# Alpha-2-HS-glycoprotein 2 (ahsg2), Salmo salar [A0A1S3R078]

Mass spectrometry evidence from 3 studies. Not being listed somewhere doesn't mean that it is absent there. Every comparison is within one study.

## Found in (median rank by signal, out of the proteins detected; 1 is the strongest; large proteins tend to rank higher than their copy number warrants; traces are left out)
• blood plasma — rank 31 of 370 (1 study)
• skin mucus — rank 82 of 860 (1 study)
• blood serum — rank 62 of 440 (1 study)